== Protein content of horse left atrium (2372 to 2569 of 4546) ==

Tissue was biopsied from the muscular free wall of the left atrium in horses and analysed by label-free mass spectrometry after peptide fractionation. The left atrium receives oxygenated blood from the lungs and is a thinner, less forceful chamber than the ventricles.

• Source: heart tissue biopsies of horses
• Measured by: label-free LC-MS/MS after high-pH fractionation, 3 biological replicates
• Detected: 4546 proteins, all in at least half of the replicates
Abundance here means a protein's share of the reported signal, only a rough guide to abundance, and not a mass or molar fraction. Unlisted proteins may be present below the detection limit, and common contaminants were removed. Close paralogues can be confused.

UBL5 (ubiquitin-like 5): 19 ppm; PHKG1 (phosphorylase kinase, gamma 1 (muscle)): 19 ppm; HSPH1 (heat shock 105kDa/110kDa protein 1): 19 ppm; EMC10 (ER membrane protein complex subunit 10): 19 ppm; EXOC7 (exocyst complex component 7): 19 ppm; CHMP2B (charged multivesicular body protein 2B): 19 ppm; SNU13 (NHP2 non-histone chromosome protein 2-like 1 (S. cerevisiae)): 19 ppm; TIMM22 (translocase of inner mitochondrial membrane 22 homolog (yeast)): 19 ppm; APOBEC2 (apolipoprotein B mRNA editing enzyme, catalytic polypeptide-like 2): 19 ppm; GCN1 (GCN1 general control of amino-acid synthesis 1-like 1 (yeast)): 19 ppm; VPS13A (vacuolar protein sorting 13 homolog A (S. cerevisiae)): 19 ppm; SSR4 (signal sequence receptor, delta): 19 ppm; GNPNAT1 (glucosamine-phosphate N-acetyltransferase 1): 19 ppm; NELFB (negative elongation factor complex member B): 19 ppm; NOP58 (NOP58 ribonucleoprotein): 19 ppm; PSMB8 (proteasome (prosome, macropain) subunit, beta type, 8): 19 ppm; EXOC1 (exocyst complex component 1): 19 ppm; EDC4 (enhancer of mRNA decapping 4): 19 ppm; MYBBP1A (MYB binding protein (P160) 1a): 19 ppm; EIF3K (eukaryotic translation initiation factor 3, subunit K): 19 ppm; PNPLA8 (patatin-like phospholipase domain containing 8): 19 ppm; PPP2R5A (Uncharacterized protein): 19 ppm; ADSS (Adenylosuccinate synthetase): 19 ppm; MAPKAPK3 (mitogen-activated protein kinase-activated protein kinase 3): 19 ppm; BASP1 (brain abundant, membrane attached signal protein 1): 19 ppm.
NUDT21 (nudix (nucleoside diphosphate linked moiety X)-type motif 21): 19 ppm; FGL2 (fibrinogen-like 2): 19 ppm; PDCD10 (programmed cell death 10): 19 ppm; RANGAP1 (Ran GTPase activating protein 1): 19 ppm; H2AFY (H2A histone family, member Y): 19 ppm; PPP2R5E (protein phosphatase 2, regulatory subunit B, epsilon isoform): 19 ppm; CDC42BPB (CDC42 binding protein kinase beta (DMPK-like)): 19 ppm; TIMMDC1 (translocase of inner mitochondrial membrane domain containing 1): 19 ppm; CALCOCO2 (calcium binding and coiled-coil domain 2): 19 ppm; UROS (uroporphyrinogen III synthase): 19 ppm; LSM12 (LSM12 homolog (S. cerevisiae)): 19 ppm; MTIF3 (mitochondrial translational initiation factor 3): 19 ppm; HOMER2 (homer homolog 2 (Drosophila)): 18 ppm; MTA2 (metastasis associated 1 family, member 2): 18 ppm; MOB1A (MOB kinase activator 1A): 18 ppm; RAB22A (RAB22A, member RAS oncogene family): 18 ppm; STXBP6 (syntaxin binding protein 6 (amisyn)): 18 ppm; FKBP8 (FK506 binding protein 8, 38kDa): 18 ppm; THAP4 (THAP domain containing 4): 18 ppm; SNTB2 (syntrophin, beta 2 (dystrophin-associated protein A1, 59kDa, basic component 2)): 18 ppm; ARIH2 (ariadne RBR E3 ubiquitin protein ligase 2): 18 ppm; C1orf198 (chromosome 1 open reading frame 198): 18 ppm; ADRM1 (adhesion regulating molecule 1): 18 ppm; ENSECAG00000024987 (Uncharacterized protein): 18 ppm; IL1RAP (interleukin 1 receptor accessory protein): 18 ppm.
PLD3 (phospholipase D family, member 3): 18 ppm; SDCBP (syndecan binding protein (syntenin)): 18 ppm; SH3GL1 (SH3-domain GRB2-like 1): 18 ppm; RAB5A (RAB5A, member RAS oncogene family): 18 ppm; C8A (complement component 8, alpha polypeptide): 18 ppm; CDK5 (cyclin-dependent kinase 5): 18 ppm; VPS28 (vacuolar protein sorting 28 homolog (S. cerevisiae)): 18 ppm; RPRD1B (regulation of nuclear pre-mRNA domain containing 1B): 18 ppm; TOMM6 (translocase of outer mitochondrial membrane 6 homolog (yeast)): 18 ppm; PITRM1 (pitrilysin metallopeptidase 1): 18 ppm; SCARB2 (scavenger receptor class B, member 2): 18 ppm; ZC3H15 (zinc finger CCCH-type containing 15): 18 ppm; SUPV3L1 (suppressor of var1, 3-like 1 (S. cerevisiae)): 18 ppm; PYROXD2 (pyridine nucleotide-disulphide oxidoreductase domain 2): 18 ppm; SNX4 (sorting nexin 4): 18 ppm; ENSECAG00000015993 (Uncharacterized protein): 18 ppm; SNX7 (sorting nexin 7): 18 ppm; ACSS2 (acyl-CoA synthetase short-chain family member 2): 18 ppm; EIF2D (eukaryotic translation initiation factor 2D): 18 ppm; CD81 (CD81 molecule): 18 ppm; LETMD1 (LETM1 domain containing 1): 18 ppm; STAU2 (staufen double-stranded RNA binding protein 2): 18 ppm; ATP1A3 (ATPase, Na+/K+ transporting, alpha 3 polypeptide): 18 ppm, detected in 2 of 3; ITSN1 (intersectin 1 (SH3 domain protein)): 18 ppm; UBE2I (ubiquitin-conjugating enzyme E2I): 18 ppm.
MYH9 (myosin, heavy chain 9, non-muscle): 18 ppm; PLCXD3 (phosphatidylinositol-specific phospholipase C, X domain containing 3): 18 ppm; GNAQ (guanine nucleotide binding protein (G protein), q polypeptide): 18 ppm; STX18 (syntaxin 18): 18 ppm; UCHL5 (ubiquitin carboxyl-terminal hydrolase L5): 18 ppm; CCDC127 (coiled-coil domain containing 127): 18 ppm; MRPL20 (mitochondrial ribosomal protein L20): 18 ppm; RCN2 (reticulocalbin 2, EF-hand calcium binding domain): 18 ppm; CHCHD6 (coiled-coil-helix-coiled-coil-helix domain containing 6): 18 ppm; XRCC6 (X-ray repair complementing defective repair in Chinese hamster cells 6): 18 ppm; ARVCF (armadillo repeat gene deleted in velocardiofacial syndrome): 18 ppm; PLCB4 (phospholipase C, beta 4): 18 ppm; MOGS (mannosyl-oligosaccharide glucosidase): 18 ppm; MRPS28 (mitochondrial ribosomal protein S28): 18 ppm; STK10 (serine/threonine kinase 10): 18 ppm; MARS2 (methionyl-tRNA synthetase 2, mitochondrial): 18 ppm; TUBG1 (Tubulin gamma chain): 18 ppm; MPP6 (membrane protein, palmitoylated 6 (MAGUK p55 subfamily member 6)): 17 ppm; PNPLA7 (patatin-like phospholipase domain containing 7): 17 ppm; PRKAG1 (Equus caballus protein kinase, AMP-activated, gamma 1 non-catalytic subunit (PRKAG1), mRNA.): 17 ppm; PPP3CC (protein phosphatase 3, catalytic subunit, gamma isozyme): 17 ppm; RAB8A (RAB8A, member RAS oncogene family): 17 ppm; FAF1 (Fas (TNFRSF6) associated factor 1): 17 ppm; NGRN (neugrin, neurite outgrowth associated): 17 ppm; MINPP1 (multiple inositol-polyphosphate phosphatase 1): 17 ppm.
MRPS33 (mitochondrial ribosomal protein S33): 17 ppm; RELA (v-rel avian reticuloendotheliosis viral oncogene homolog A): 17 ppm; C5orf63 (chromosome 5 open reading frame 63): 17 ppm; ERLIN1 (ER lipid raft associated 1): 17 ppm; MYO18B (myosin XVIIIB): 17 ppm; PRPSAP1 (phosphoribosyl pyrophosphate synthetase-associated protein 1): 17 ppm; USE1 (unconventional SNARE in the ER 1 homolog (S. cerevisiae)): 17 ppm; CC2D1B (coiled-coil and C2 domain containing 1B): 17 ppm; EEFSEC (eukaryotic elongation factor, selenocysteine-tRNA-specific): 17 ppm; MRPL21 (mitochondrial ribosomal protein L21): 17 ppm; GRIA1 (glutamate receptor, ionotropic, AMPA 1): 17 ppm; RASL12 (RAS-like, family 12): 17 ppm; DPP8 (dipeptidyl-peptidase 8): 17 ppm; SRRT (serrate, RNA effector molecule): 17 ppm; TARS2 (threonyl-tRNA synthetase 2, mitochondrial (putative)): 17 ppm; GK (glycerol kinase): 17 ppm; ITGB1BP2 (integrin beta 1 binding protein (melusin) 2): 17 ppm; RASIP1 (Ras interacting protein 1): 17 ppm; PPP6R2 (protein phosphatase 6, regulatory subunit 2): 17 ppm; KIF21A (kinesin family member 21A): 17 ppm; DNAJC7 (DnaJ (Hsp40) homolog, subfamily C, member 7): 17 ppm; PIN4 (protein (peptidylprolyl cis/trans isomerase) NIMA-interacting, 4 (parvulin)): 17 ppm; CARM1 (coactivator-associated arginine methyltransferase 1): 17 ppm; ENSECAG00000011095 (Eukaryotic translation elongation factor epsilon-1-like protein): 17 ppm; PTK2 (protein tyrosine kinase 2): 17 ppm.
LRRC40 (leucine rich repeat containing 40): 17 ppm; CORO1A (coronin, actin binding protein, 1A): 17 ppm; TRNT1 (tRNA nucleotidyl transferase, CCA-adding, 1): 17 ppm; GUCY1A2 (guanylate cyclase 1, soluble, alpha 2): 17 ppm; DERA (deoxyribose-phosphate aldolase (putative)): 17 ppm; ATG7 (autophagy related 7): 17 ppm; SLC2A4 (solute carrier family 2 (facilitated glucose transporter), member 4): 17 ppm; ATL3 (atlastin GTPase 3): 17 ppm; SNCG (synuclein, gamma (breast cancer-specific protein 1)): 17 ppm; BUB3 (BUB3 mitotic checkpoint protein): 17 ppm; BANF1 (barrier to autointegration factor 1): 17 ppm; ENSECAG00000002756 (Uncharacterized protein): 17 ppm; NT5C2 (5-nucleotidase, cytosolic II): 17 ppm; KIF5C (kinesin family member 5C): 17 ppm, detected in 2 of 3; ENAH (enabled homolog (Drosophila)): 17 ppm; SLC16A7 (solute carrier family 16 (monocarboxylate transporter), member 7): 17 ppm; SCRIB (scribbled planar cell polarity protein): 17 ppm; MAPK9 (mitogen-activated protein kinase 9): 17 ppm; C6orf203 (chromosome 6 open reading frame 203): 17 ppm; PPP2R5D (protein phosphatase 2, regulatory subunit B, delta): 17 ppm; CARS2 (cysteinyl-tRNA synthetase 2, mitochondrial (putative)): 17 ppm; NCKAP1 (NCK-associated protein 1): 17 ppm; ABI1 (abl-interactor 1): 17 ppm; TAOK1 (TAO kinase 1): 17 ppm; FAM172A (family with sequence similarity 172, member A): 17 ppm.
DIP2B (DIP2 disco-interacting protein 2 homolog B (Drosophila)): 17 ppm; NPTN (neuroplastin): 17 ppm; SHMT1 (serine hydroxymethyltransferase 1 (soluble)): 16 ppm; TCEA1 (transcription elongation factor A (SII), 1): 16 ppm; CSNK2A2 (casein kinase 2, alpha prime polypeptide): 16 ppm; ILF2 (interleukin enhancer binding factor 2): 16 ppm; OSGEP (O-sialoglycoprotein endopeptidase): 16 ppm; API5 (apoptosis inhibitor 5): 16 ppm; OSBPL1A (oxysterol binding protein-like 1A): 16 ppm; CHMP5 (charged multivesicular body protein 5): 16 ppm; CCDC90A (mitochondrial calcium uniporter regulator 1): 16 ppm; UBE2D1 (ubiquitin-conjugating enzyme E2D 1): 16 ppm; ATP6V1G1 (ATPase, H+ transporting, lysosomal 13kDa, V1 subunit G1): 16 ppm; GCLM (glutamate-cysteine ligase, modifier subunit): 16 ppm; WNK1 (WNK lysine deficient protein kinase 1): 16 ppm; GOPC (golgi-associated PDZ and coiled-coil motif containing): 16 ppm; GLB1 (galactosidase, beta 1): 16 ppm; ENSECAG00000004674 (Uncharacterized protein): 16 ppm, detected in 2 of 3; DNAJC13 (DnaJ (Hsp40) homolog, subfamily C, member 13): 16 ppm; PARS2 (prolyl-tRNA synthetase 2, mitochondrial (putative)): 16 ppm; DGKZ (diacylglycerol kinase, zeta): 16 ppm; FAU (Equus caballus Finkel-Biskis-Reilly murine sarcoma virus (FBR-MuSV) ubiquitously expressed (FAU), mRNA.): 16 ppm; GCLC (glutamate-cysteine ligase, catalytic subunit): 16 ppm; DBH (Equus caballus dopamine beta-hydroxylase (dopamine beta-monooxygenase) (DBH), mRNA.): 16 ppm; RPS27L (40S ribosomal protein S27): 16 ppm.
SLC20A2 (solute carrier family 20 (phosphate transporter), member 2): 16 ppm; MRPS14 (mitochondrial ribosomal protein S14): 16 ppm; TIAL1 (TIA1 cytotoxic granule-associated RNA binding protein-like 1): 16 ppm; MAP2K3 (mitogen-activated protein kinase kinase 3): 16 ppm; UBE2O (ubiquitin-conjugating enzyme E2O): 16 ppm; HYPK (huntingtin interacting protein K): 16 ppm; YTHDF2 (YTH domain family, member 2): 16 ppm; TPD52 (tumor protein D52): 16 ppm; CACNB2 (calcium channel, voltage-dependent, beta 2 subunit): 16 ppm; UAP1 (UDP-N-acetylglucosamine pyrophosphorylase 1): 16 ppm; UBE2H (ubiquitin-conjugating enzyme E2H): 16 ppm; SYAP1 (synapse associated protein 1): 16 ppm; TBC1D4 (TBC1 domain family, member 4): 16 ppm; MRPS10 (mitochondrial ribosomal protein S10): 16 ppm; RRM1 (ribonucleotide reductase M1): 16 ppm; ENSECAG00000008171 (Histone H2B): 16 ppm, detected in 2 of 3; STT3B (STT3B, subunit of the oligosaccharyltransferase complex (catalytic)): 16 ppm; TNS2 (tensin like C1 domain containing phosphatase (tensin 2)): 16 ppm; MTRF1L (mitochondrial translational release factor 1-like): 16 ppm; C4orf52 (small integral membrane protein 20): 16 ppm; PLCG1 (phospholipase C, gamma 1): 16 ppm; MRPL24 (mitochondrial ribosomal protein L24): 16 ppm; QRSL1 (glutaminyl-tRNA synthase (glutamine-hydrolyzing)-like 1): 16 ppm.